== ZMO1385 Toxic anion resistance family protein, Zymomonas mobilis ==

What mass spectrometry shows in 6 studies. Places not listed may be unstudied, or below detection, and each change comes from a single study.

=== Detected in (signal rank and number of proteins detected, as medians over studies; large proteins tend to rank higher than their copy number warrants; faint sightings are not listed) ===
cultured cells: rank 600 of 1500 (6 studies, 450 to 930)

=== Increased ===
cellobiose-adapted growth vs glucose growth — cell pellets of Zymomonas mobilis ZM4 expressing Caulobacter crescentus glycosyl hydrolase GH3 — 2.8x (n=3)
cellobiose-adapted growth vs glucose growth — extracellular fraction (culture supernatant) of Zymomonas mobilis ZM4 expressing Caulobacter crescentus glycosyl hydrolase GH3 — 3.1x (n=3)
sucrose-adapted growth vs glucose growth — extracellular fraction (culture supernatant) of Zymomonas mobilis ZM4 expressing Caulobacter crescentus glycosyl hydrolase GH3 — 2.5x (n=3)
0.1 M isobutanol vs untreated minimal medium — Zymomonas mobilis ZM4 cultures grown anaerobically — 1.9x (n=4)
0.15 M isobutanol vs untreated minimal medium — Zymomonas mobilis ZM4 cultures grown anaerobically — 2.9x (n=4)